## TG 20:0_34:1

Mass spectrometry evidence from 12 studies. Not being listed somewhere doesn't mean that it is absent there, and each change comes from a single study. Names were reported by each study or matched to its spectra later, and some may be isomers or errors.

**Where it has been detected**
blood plasma (Homo sapiens) [3 studies]
blood serum (Bos taurus) [1 study]
blood serum (Homo sapiens) [1 study]
umbilical cord blood plasma (Homo sapiens) [1 study]
MCF-7 cells (Homo sapiens) [1 study]
T-47D cells (Homo sapiens) [1 study]
A549 cells (Homo sapiens) [1 study]
bone marrow-derived macrophages (Mus musculus) [1 study]
blood plasma (Mus musculus) [1 study]
liver (Mus musculus) [1 study]
white adipose tissue (Myotis lucifugus) [1 study]

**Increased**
long-chain triglyceride ketogenic diet vs control diet, in plasma of mice bearing A375 human melanoma xenografts: 1.9× (n=11)
LCT-MCT ketogenic diet vs control diet, in plasma of mice bearing A375 human melanoma xenografts: 1.9× (n=10)
long-chain triglyceride ketogenic diet vs control diet, in plasma of mice bearing WM3000 human melanoma xenografts: 2.7× (n=12)
LCT-MCT ketogenic diet vs control diet, in plasma of mice bearing WM3000 human melanoma xenografts: 2.4× (n=12)
long-chain triglyceride ketogenic diet vs control diet, in plasma of mice bearing WM47 human melanoma xenografts: 1.6× (n=7)
acetylated LDL preload vs untreated, in bone marrow-derived macrophages from male C57BL/6J mice: 7.2× (n=4)
TLR2 ligand (48 h) vs untreated, in bone marrow-derived macrophages from male C57BL/6J mice: 2.8× (n=4)
TLR3 ligand (48 h) vs untreated, in bone marrow-derived macrophages from male C57BL/6J mice: 23× (n=4)
TLR4 ligand (48 h) vs untreated, in bone marrow-derived macrophages from male C57BL/6J mice: 36× (n=4); this study has 5 more such comparisons
TLR2 ligand (24 h) vs untreated, in bone marrow-derived macrophages differentiated in culture from C57BL/6J mice: 1.8× (n=4)
TLR3 ligand (24 h) vs untreated, in bone marrow-derived macrophages differentiated in culture from C57BL/6J mice: 2.3× (n=4)
TLR4 ligand (24 h) vs untreated, in bone marrow-derived macrophages differentiated in culture from C57BL/6J mice: 2.8× (n=4)
TLR9 ligand (24 h) vs untreated, in bone marrow-derived macrophages differentiated in culture from C57BL/6J mice: 1.7× (n=4); this study has 5 more such comparisons
TLR2 ligand (48 h) vs untreated, wild type, in bone marrow-derived macrophages from C57BL/6J mice: 3.4× (n=4)
TLR3 ligand (48 h) vs untreated, wild type, in bone marrow-derived macrophages from C57BL/6J mice: 8.8× (n=3)
TLR4 ligand (48 h) vs untreated, wild type, in bone marrow-derived macrophages from C57BL/6J mice: 13× (n=4)
TLR2 ligand (48 h) vs untreated, in bone marrow-derived macrophages from C57BL/6J mice: 3.7× (n=4)
TLR3 ligand (48 h) vs untreated, in bone marrow-derived macrophages from C57BL/6J mice: 27× (n=4)
TLR4 ligand (48 h) vs untreated, in bone marrow-derived macrophages from C57BL/6J mice: 19× (n=4)
TLR7 ligand (48 h) vs untreated, in bone marrow-derived macrophages from C57BL/6J mice: 12× (n=4); this study has 2 more such comparisons
TLR3 ligand vs untreated, in bone marrow-derived macrophages from C57BL/6J mice, wild-type: 8.4× (n=4)
TLR4 ligand vs untreated, in bone marrow-derived macrophages from C57BL/6J mice, wild-type: 6.2× (n=4)
TLR4 ligand plus interferon-gamma vs untreated, in bone marrow-derived macrophages from C57BL/6J mice, wild-type: 8.1× (n=4)
interferon-gamma vs untreated, in IFNAR knockout cells, in bone marrow-derived macrophages from C57BL/6J mice, IFNAR knockout: 2.1× (n=4); this study has 2 more such comparisons
giredestrant (7 days) vs DMSO, in human MCF-7 breast cancer cells: 1.8× (n=4)
giredestrant (1 nM, 7 days) vs DMSO, in human MCF-7 breast cancer cells: 2× (n=4)
palbociclib (200 nM, 7 days) vs DMSO, in human MCF-7 breast cancer cells: 2.5× (n=4)
giredestrant plus palbociclib (7 days) vs DMSO, in human MCF-7 breast cancer cells: 5.2× (n=4)

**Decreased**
doxycycline vs no doxycycline, luciferase construct, in human A549 lung cancer cells with doxycycline-inducible NRF2 shRNA and rescue construct: 1.5× (n=4)
giredestrant (1 nM, 7 days) vs DMSO, in human T-47D breast cancer cells: 1.9× (n=4)
giredestrant plus palbociclib (7 days) vs DMSO, in human T-47D breast cancer cells: 3× (n=4)